# Rattus norvegicus Fkbp9 – Peptidyl-prolyl cis-trans isomerase FKBP9

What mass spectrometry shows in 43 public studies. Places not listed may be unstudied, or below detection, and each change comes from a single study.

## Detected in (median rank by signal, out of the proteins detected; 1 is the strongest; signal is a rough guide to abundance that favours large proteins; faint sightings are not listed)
  RCS cells  #60 of 3400 (1 study)
  bone marrow mesenchymal stromal cells  #190 of 7300 (1 study)
  tendon  #72 of 220 (1 study)
  cardiac fibroblasts  #340 of 2800 (1 study)
  atrial cardiomyocytes  #510 of 4400 (1 study)
  cardiomyocyte-neuron co-culture  #420 of 2500 (1 study)
  primitive heart tube  #860 of 7100 (1 study)
  cardiomyocytes  #750 of 4000 (3 studies, 540 to 1300)
  periodontal ligament  #340 of 600 (1 study)
  heart primordium  #1300 of 7200 (1 study)
  lung  #1100 of 5100 (3 studies, 1000 to 2900)
  glomerulus  #1300 of 6200 (1 study)
  ovary  #820 of 2400 (1 study)
  kidney tubules  #1500 of 5900 (1 study)
  astrocytes  #970 of 2200 (2 studies, 280 to 1700)
  spleen  #1100 of 2600 (1 study)
  C6 cells  #790 of 1300 (1 study)
  submandibular gland  #1600 of 4700 (1 study)
  Sertoli cells  #1700 of 4400 (1 study)
  kidney  #1800 of 5100 (5 studies, 1100 to 2100)
  skeletal muscle  #1600 of 3400 (1 study)
  neurointermediate lobe of pituitary  #2600 of 7400 (2 studies, 1900 to 3300)
  left atrium  #2500 of 5600 (1 study)
  trigeminal ganglion  #2400 of 4800 (1 study)
  right atrium  #2600 of 5700 (1 study)
  testis  #1900 of 2900 (3 studies, 1100 to 2300)
  prostate  #2400 of 3900 (1 study)
  heart  #2600 of 4200 (5 studies, 1300 to 3100)
  liver  #2800 of 4600 (3 studies, 1600 to 3800)
  left ventricle  #3300 of 5400 (1 study)
  right ventricle  #3300 of 5300 (1 study)
  spinal cord  #4200 of 7100 (1 study)
  hippocampus  #4700 of 8000 (3 studies, 3500 to 5400)

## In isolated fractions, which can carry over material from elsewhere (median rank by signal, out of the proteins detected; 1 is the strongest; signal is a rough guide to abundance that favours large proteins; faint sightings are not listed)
  cardiomyocytes, membranes and myofilaments  #380 of 1500 (1 study)
  L6 myoblasts, membranes  #1600 of 6200 (1 study)

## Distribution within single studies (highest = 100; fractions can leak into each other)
  left atrium 100, right atrium 84, left ventricle 47, right ventricle 42
  kidney 100, testis 94, lung 88, spleen 71, down to liver 32
  skeletal muscle 100, kidney 90, testis 60, lung 39
  microvascular fragment spheroids 100, tumor cell spheroids 97, angiotumoroids 39

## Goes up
  3 days of differentiation vs undifferentiated myoblasts, in membrane-enriched fraction of rat L6 myoblast cell line differentiated into myotubes: 1.4× (n=3)
  7-day myotubes vs undifferentiated myoblasts, in membrane-enriched fraction of rat L6 myoblast cell line differentiated into myotubes: 1.4× (n=3)
  Tbx18 transduction vs GFP transduction, in neonatal rat ventricular myocytes in culture: 1.6× (n=5)

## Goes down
  angiotumoroid (tumor cells plus microvascular fragments) vs tumor cell spheroid, in angiotumoroids of primary rat breast tumor cells co-cultured with adipose-derived microvascular fragments in low-attachment culture vs spheroids of primary rat breast tumor cells grown in low-attachment culture: 2.2× (n=4)
  angiotumoroid (tumor cells plus microvascular fragments) vs microvascular fragment spheroid, in angiotumoroids of primary rat breast tumor cells co-cultured with adipose-derived microvascular fragments in low-attachment culture vs spheroids of rat adipose-derived microvascular fragments grown in low-attachment culture: 2.3× (n=4)
  ZSF1 obese HFpEF vs WKY control, in liver of rats: 1.7× (n=5)
  3D spheroid culture vs 2D monolayer culture, in primary cells from DMBA-induced mammary tumours of female Wistar rats, expanded in culture: 1.7× (n=5)

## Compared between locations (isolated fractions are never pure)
  C6 glioma cells vs astrocytes, in Rattus norvegicus: quantified only in Astrocytes alone (n=11)
  cardiac fibroblasts vs cardiomyocytes, in Rattus norvegicus: 2.5× higher (n=3)
  defect callus with scaffold vs contralateral bone, non-diabetic rats, 21 days, in femoral bone tissue of rats: 1.9× higher (n=4)
  left atrium vs left ventricle, in heart tissue of rats: 2.1× higher (n=3)
  lung vs kidney, in Rattus norvegicus: 2.4× lower (n=4)
  right atrium vs right ventricle, in heart tissue of rats: 1.9× higher (n=3)